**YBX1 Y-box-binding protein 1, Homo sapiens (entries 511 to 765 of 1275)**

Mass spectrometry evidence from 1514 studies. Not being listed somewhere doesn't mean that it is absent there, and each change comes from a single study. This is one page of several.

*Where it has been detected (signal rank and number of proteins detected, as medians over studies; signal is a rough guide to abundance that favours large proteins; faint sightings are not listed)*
• MCF7 and T47D cells | #830 of 7400 (1 study)
• BT-549 cells | #740 of 5900 (4 studies, 130 to 860)
• duodenum | #350 of 1300 (2 studies, 97 to 600)
• 293T cells (Homo sapiens with Severe acute respiratory syndrome coronavirus 2) | #840 of 7600 (1 study)
• OSU-CLL cells | #280 of 840 (1 study)
• triple-negative breast cancer cells | #460 of 2300 (1 study)
• skeletal muscle myotubes | #570 of 3400 (2 studies, 500 to 650)
• trophoblast stem cells | #710 of 5200 (2 studies, 360 to 1100)
• mitral valve | #540 of 3000 (1 study)
• A549 cells (Homo sapiens with Influenza A virus) | #830 of 7100 (4 studies, 210 to 3200)
• luminal progenitor cells | #760 of 5800 (1 study)
• hepatic progenitor cells | #580 of 3400 (1 study)
• AGS cells | #730 of 5300 (3 studies, 550 to 1000)
• reticulocytes | #350 of 1200 (1 study)
• epidermal keratinocytes | #480 of 2100 (2 studies, 300 to 650)
• colon submucosa/wall | #580 of 3000 (1 study)
• urinary bladder | #590 of 3100 (2 studies, 140 to 1000)
• H1792 cells | #570 of 2900 (1 study)
• 293T cells | #780 of 5400 (2 studies, 760 to 810)
• ACH-3P cells | #540 of 2600 (1 study)
• peripheral blood leukemia cells | #800 of 5600 (3 studies, 640 to 920)
• LX-2 cells | #920 of 7300 (2 studies, 310 to 1500)
• diffuse intrinsic pontine glioma cells | #550 of 2600 (1 study)
• bronchoalveolar lavage fluid (Homo sapiens with Severe acute respiratory syndrome coronavirus 2) | #290 of 720 (1 study)
• induced neurons | #830 of 5900 (5 studies, 630 to 2600)
• testis | #680 of 3900 (2 studies, 400 to 950)
• brain | #820 of 5700 (2 studies, 620 to 1000)
• blood serum | #400 of 1300 (1 study)
• bone marrow plasma cells | #680 of 3900 (1 study)
• HFFF-TERT fibroblasts (Homo sapiens with Vaccinia virus) | #910 of 6900 (2 studies, 550 to 1300)
• brain microvascular endothelial cells | #760 of 4900 (5 studies, 140 to 1100)
• iPSC-derived podocytes | #640 of 3400 (1 study)
• intervertebral disc (Homo sapiens with Mycobacterium tuberculosis) | #410 of 1400 (1 study)
• Calu-3 cells | #950 of 7400 (2 studies, 190 to 1700)
• urothelial cells (Homo sapiens with BK polyomavirus) | #960 of 7500 (1 study)
• gingiva | #420 of 1400 (1 study)
• CD3+ T cells | #620 of 3100 (1 study)
• C-33 A cells | #410 of 1400 (1 study)
• Huh7 cells (Homo sapiens with MERS coronavirus) | #920 of 6900 (1 study)
• ABC-1 cells | #640 of 3300 (1 study)
• UPMM2 cells | #610 of 3000 (1 study)
• renal proximal tubular epithelial cells (Homo sapiens with BK polyomavirus) | #970 of 7500 (1 study)
• iPSC-derived astrocytes (Homo sapiens with JC polyomavirus) | #980 of 7600 (1 study)
• adipocytes | #630 of 3000 (1 study)
• WaGa cells (Homo sapiens with Merkel cell polyomavirus) | #740 of 4200 (1 study)
• renal proximal tubular epithelial cells | #990 of 7500 (1 study)
• placenta | #460 of 1600 (1 study)
• memory T cells | #860 of 5500 (1 study)
• valve interstitial cells | #1000 of 7600 (1 study)
• urothelial cells | #1000 of 7500 (1 study)
• tumor-associated macrophages | #790 of 4700 (2 studies, 710 to 880)
• dermal interstitial fluid | #420 of 1300 (1 study)
• skin tumor | #940 of 6500 (1 study)
• SNU-C5 cells (Homo sapiens with Escherichia coli) | #1100 of 9100 (1 study)
• midbrain organoids | #780 of 4400 (2 studies, 85 to 1500)
• pericytes (Homo sapiens with Severe acute respiratory syndrome coronavirus 2) | #960 of 6500 (1 study)
• Huh7 cells (Homo sapiens with Severe acute respiratory syndrome coronavirus 2) | #910 of 5900 (2 studies, 840 to 980)
• Burkitt lymphoma tumor | #830 of 4900 (1 study)
• 786-O cells | #480 of 1600 (1 study)
• cultured breast cell line | #1000 of 6900 (1 study)
• exocrine pancreas parenchyma | #600 of 2500 (1 study)
• H292 cells | #500 of 1700 (1 study)
• Calu-3 cells (Homo sapiens with Severe acute respiratory syndrome coronavirus 2) | #1000 of 7400 (4 studies, 170 to 1700)
• N/TERT-1 keratinocytes | #1000 of 6900 (1 study)
• pancreatic stellate cells | #630 of 2600 (2 studies, 460 to 800)
• esophagus | #710 of 3400 (5 studies, 310 to 1000)
• HFFF-TERT fibroblasts | #1000 of 6900 (2 studies, 710 to 1300)
• proximal tubular epithelial cells | #980 of 6400 (1 study)
• peripheral blood AML blasts | #910 of 5500 (1 study)
• SNU-C5 cells | #1100 of 8000 (1 study)
• colon mucosa | #760 of 3700 (4 studies, 360 to 2100)
• dermal microvascular endothelial cells | #1000 of 6700 (2 studies, 340 to 1700)
• NCI-H1568 cells | #1000 of 7200 (1 study)
• hepatocyte-like cells | #710 of 3300 (1 study)
• ovarian carcinoma | #820 of 4400 (1 study)
• stratum corneum | #740 of 3500 (1 study)
• OV231 cells | #1100 of 7200 (1 study)
• stem cell-derived cerebral organoids | #940 of 5600 (1 study)
• umbilical cord blood | #590 of 2200 (1 study)
• pancreatic neuroendocrine neoplasm | #1000 of 7000 (1 study)
• hepatocyte spheroids | #710 of 3200 (3 studies, 450 to 1200)
• epithelium overlying fibroblastic foci | #630 of 2500 (1 study)
• ascending colon | #610 of 2300 (1 study)
• sonicate fluid | #670 of 2700 (1 study)
• brown adipocytes | #710 of 3100 (1 study)
• urothelial tumoroids | #800 of 3800 (1 study)
• interventricular septum | #960 of 5400 (1 study)
• UM-UC-3 cells | #840 of 4100 (2 studies, 190 to 1500)
• HaCaT cells (Homo sapiens with Human alphaherpesvirus 1) | #990 of 5800 (1 study)
• endometrium | #820 of 4000 (1 study)
• Hs68 cells | #450 of 1200 (1 study)
• iPSC-derived neuronal cells | #1200 of 7600 (1 study)
• bone marrow mesenchymal stem cells | #840 of 4000 (3 studies, 520 to 1600)
• pancreas | #790 of 3600 (6 studies, 280 to 1800)
• T47D cells | #810 of 3800 (7 studies, 100 to 2300)
• glioblastoma tumor | #740 of 3100 (1 study)
• glioblastoma cells | #940 of 5000 (6 studies, 150 to 1400)
• kidney tubulointerstitium | #1100 of 6800 (1 study)
• liver | #920 of 4700 (20 studies, middle half 710 to 1500)
• GAMG cells | #1100 of 7000 (2 studies, 160 to 2100)
• urothelial tumor cells | #830 of 3700 (1 study)
• MRC-5 cells (Homo sapiens with Simian adenovirus Y25 with Severe acute respiratory syndrome coronavirus 2) | #1100 of 5900 (1 study)
• MKL-1 cells (Homo sapiens with Merkel cell polyomavirus) | #860 of 3900 (1 study)
• K029A cells | #1100 of 6600 (1 study)
• head and neck squamous cell carcinoma tumor | #1300 of 9200 (1 study)
• HFFF2 cells | #1100 of 6700 (1 study)
• pericytes (Homo sapiens with Human immunodeficiency virus 1 with Severe acute respiratory syndrome coronavirus 2) | #1100 of 6500 (1 study)
• pancreatic stroma | #620 of 2000 (1 study)
• naive T cells | #1000 of 5400 (1 study)
• AMO-1 cells | #880 of 3900 (2 studies, 120 to 1600)
• left atrial appendage | #650 of 2200 (1 study)
• Huh7 cells (Homo sapiens with SARS coronavirus) | #1100 of 6500 (1 study)
• iris | #740 of 2800 (1 study)
• PeTa cells | #850 of 3700 (1 study)
• DAOY cells | #1100 of 5900 (2 studies, 340 to 1800)
• thyroid gland | #890 of 4000 (3 studies, 680 to 1600)
• iPSC-derived retinal pigment epithelium | #1200 of 7600 (1 study)
• skin dermal-epidermal junction | #430 of 920 (1 study)
• BT-20 cells | #1100 of 6000 (2 studies, 420 to 1800)
• HFFF-TERT fibroblasts (Homo sapiens with Human betaherpesvirus 5) | #1200 of 7000 (2 studies, 710 to 1700)
• astrocytes | #910 of 4000 (3 studies, 590 to 1300)
• C3A cells | #850 of 3400 (1 study)
• high-grade glioma | #860 of 3500 (2 studies, 670 to 1000)
• LS1034 cells | #1300 of 7900 (1 study)
• epidermis | #670 of 2100 (4 studies, 140 to 1700)
• stem cell-derived cardiomyocyte aggregates | #930 of 4000 (1 study)
• small airway | #760 of 2600 (1 study)
• ovary | #890 of 3600 (2 studies, 820 to 960)
• iPS cells | #860 of 3400 (5 studies, 140 to 1000)
• ReN-derived astrocytes | #720 of 2300 (1 study)
• paraganglioma | #880 of 3500 (1 study)
• iPSC-derived microglia | #1000 of 4800 (4 studies, 570 to 1700)
• liver microtissues | #540 of 1300 (1 study)
• skin | #830 of 3000 (9 studies, middle half 650 to 920)
• tear fluid and conjunctival cells | #500 of 1100 (1 study)
• lung tumor | #1000 of 4700 (5 studies, 420 to 1600)
• RERF-LC-KJ cells | #870 of 3300 (1 study)
• hepatocytes | #920 of 3500 (7 studies, 550 to 1200)
• H9 embryonic stem cells | #1000 of 4600 (1 study)
• right atrial appendage | #970 of 3900 (1 study)
• intervertebral disc | #580 of 1400 (1 study)
• air-liquid interface bronchial epithelial cultures (Homo sapiens with Rhinovirus C) | #680 of 1900 (1 study)
• primary hepatocytes | #1100 of 4900 (3 studies, 680 to 1200)
• skin-derived mast cells | #1000 of 4100 (1 study)
• lung | #890 of 3200 (10 studies, middle half 540 to 1000)
• SeAx cells | #930 of 3500 (1 study)
• pheochromocytoma cells | #960 of 3600 (1 study)
• femoral artery | #970 of 3600 (1 study)
• inner annulus fibrosus | #500 of 970 (1 study)
• kidney cortex | #1100 of 4600 (2 studies, 910 to 1300)
• small intestine epithelium | #480 of 890 (1 study)
• pancreatic islets | #1100 of 4700 (3 studies, 410 to 1800)
• liver spheroids | #1200 of 5900 (1 study)
• limbal epithelial stem cells | #1000 of 4100 (1 study)
• coronary artery | #480 of 880 (1 study)
• articular chondrocytes | #1000 of 4000 (2 studies, 210 to 1800)
• SF188 cells | #860 of 2800 (1 study)
• breast | #1300 of 5900 (3 studies, 820 to 2800)
• bile duct | #1100 of 4600 (1 study)
• NB1 cells | #1500 of 8300 (2 studies, 320 to 2700)
• outer annulus fibrosus | #650 of 1500 (1 study)
• macrophages | #1000 of 3600 (2 studies)
• PEO1 cells | #1300 of 6300 (1 study)
• lymph node | #760 of 2000 (1 study)
• fibroblasts (Homo sapiens with Human betaherpesvirus 5) | #1400 of 6900 (1 study)
• intestinal epithelial cell monolayers | #1300 of 5500 (1 study)
• medial ganglionic eminence | #470 of 760 (1 study)
• lateral ganglionic eminence | #480 of 770 (1 study)
• SNU-423 cells | #1400 of 6600 (1 study)
• bone marrow stromal cells | #910 of 2800 (2 studies, 430 to 1400)
• SiHa cells | #650 of 1400 (1 study)
• skin mast cells | #930 of 2900 (1 study)
• MEL202 R625G-DEG cells | #1500 of 7900 (1 study)
• CD4+CCR6+ T cells | #1200 of 5000 (1 study)
• astrocytes (Homo sapiens with Severe acute respiratory syndrome coronavirus 2) | #1300 of 5600 (1 study)
• iPSC-derived midbrain dopaminergic neurons | #1400 of 6800 (2 studies, 1300 to 1600)
• decidua | #760 of 1900 (1 study)
• JHOC-5 cells | #1400 of 6900 (2 studies, 240 to 2700)
• astrocytes (Homo sapiens with Human immunodeficiency virus 1 with Severe acute respiratory syndrome coronavirus 2) | #1300 of 5600 (1 study)
• nasal secretions | #660 of 1400 (1 study)
• skeletal muscle | #930 of 2700 (9 studies, middle half 660 to 1200)
• prostate cancer organoids | #1500 of 7100 (1 study)
• glomeruli | #1100 of 4000 (2 studies, 1100 to 1200)
• TIG-3 cells | #1500 of 6700 (1 study)
• OCI-Ly1 cells | #1600 of 7900 (1 study)
• A549-hACE2 cells (Homo sapiens with Severe acute respiratory syndrome coronavirus 2) | #1500 of 6700 (1 study)
• myospheres | #910 of 2500 (1 study)
• NP/inner annulus fibrosus | #580 of 990 (1 study)
• Hep3B2.1-7 cells | #1500 of 6600 (1 study)
• oral squamous cell carcinoma tissue | #770 of 1700 (1 study)
• heart | #1100 of 3500 (4 studies, 860 to 1100)
• adipose tissue mast cells | #1000 of 3000 (1 study)
• striatum | #550 of 840 (1 study)
• A549-hACE2 cells | #1600 of 6700 (1 study)
• cartilage chondrocytes | #1100 of 3100 (1 study)
• lymph node perfusate | #740 of 1500 (1 study)
• lung airway cells | #740 of 1500 (1 study)
• pancreatic duct-like organoids | #1400 of 5200 (2 studies, 1100 to 1700)
• pericytes | #1600 of 6500 (1 study)
• A549 cells (Homo sapiens with Simian adenovirus Y25 with Severe acute respiratory syndrome coronavirus 2) | #1600 of 6400 (1 study)
• NB4 cells | #1400 of 4900 (2 studies, 220 to 2500)
• subcutaneous adipose tissue | #1200 of 3900 (2 studies, 930 to 1500)
• neutrophils | #1100 of 3100 (4 studies, 940 to 1400)
• OV81.2 cells | #1700 of 7200 (1 study)
• osteosarcoma cells | #1700 of 7100 (1 study)
• low-grade serous ovarian cancer cells | #1200 of 3400 (1 study)
• SaOS-2 cells | #1700 of 7000 (1 study)
• gingival crevicular fluid (Homo sapiens with microbial community) | #1000 of 2500 (1 study)
• endothelial cells | #1300 of 4300 (1 study)
• pancreatic tumor | #1900 of 8200 (2 studies, 1800 to 1900)
• BJ fibroblasts | #1000 of 2500 (1 study)
• visceral adipose tissue | #990 of 2300 (3 studies, 970 to 1000)
• D283 Med cells | #2000 of 9600 (1 study)
• cardiac microtissue | #1200 of 3300 (1 study)
• cancer cell lines | #1800 of 6900 (2 studies, 1100 to 2400)
• skin organoid epidermis | #1800 of 7100 (1 study)
• Ewing sarcoma xenograft tumors (Homo sapiens with Mus musculus) | #1600 of 5600 (1 study)
• giant cell tumor of bone cells | #1800 of 7000 (1 study)
• OKF6/TERT1 cells | #1400 of 4100 (1 study)
• cerebral cortex | #1600 of 5600 (3 studies, 430 to 3500)
• SW1710 cells | #1100 of 2500 (1 study)
• prostate | #1100 of 2500 (3 studies, 1000 to 1500)
• HCC1937 cells | #1400 of 4100 (1 study)
• glomerulus | #910 of 1700 (2 studies, 670 to 1100)
• placental villi (Homo sapiens with Zika virus) | #1300 of 3200 (1 study)
• adrenal gland | #1900 of 6900 (2 studies, 1700 to 2000)
• soleus muscle | #1500 of 4700 (2 studies, 670 to 2400)
• RT-112 cells | #1200 of 2600 (2 studies, 510 to 1800)
• prostate tumor orthograft (Homo sapiens with Mus musculus) | #1200 of 3000 (1 study)
• nasal epithelium ALI culture (Homo sapiens with Severe acute respiratory syndrome coronavirus 2) | #1500 of 4300 (1 study)
• distal colon | #910 of 1600 (1 study)
• endometrial stromal cells | #820 of 1300 (1 study)
• alveoli | #860 of 1400 (1 study)
• RMG-1 cells | #1200 of 2500 (1 study)
• HFF cells infected with parasites (Toxoplasma gondii with Homo sapiens) | #1500 of 4000 (1 study)
• aortic valve | #1400 of 3800 (1 study)
• right atrium | #1700 of 5200 (2 studies, 1100 to 2300)
• olfactory mucosa | #1400 of 3300 (1 study)
• thyroid | #1100 of 2000 (2 studies, 670 to 1500)
• AML cells | #1800 of 5800 (4 studies, 260 to 3700)
• proximal colon | #940 of 1600 (1 study)
• chronic lymphocytic leukemia cells | #1500 of 4000 (2 studies, 1300 to 1800)
• nasal epithelium ALI culture | #1600 of 4300 (1 study)
• infrarenal aorta | #1200 of 2300 (1 study)
• thoracic aorta | #2000 of 6800 (1 study)
• mesangial cells | #2000 of 6800 (1 study)
• meibomian gland carcinoma cells | #1500 of 3800 (1 study)
• induced hepatocytes | #1900 of 5900 (1 study)
• HepaRG cells | #1200 of 2300 (2 studies, 1000 to 1300)
• heart left ventricle | #1600 of 4300 (4 studies, 990 to 2800)
• placental villi | #1400 of 3200 (1 study)
• amnion | #1200 of 2100 (1 study)
• ovarian clear cell carcinoma cells | #2000 of 6100 (1 study)
• myocardium | #1400 of 2800 (1 study)
• carotid atherosclerotic plaque | #1700 of 4400 (1 study)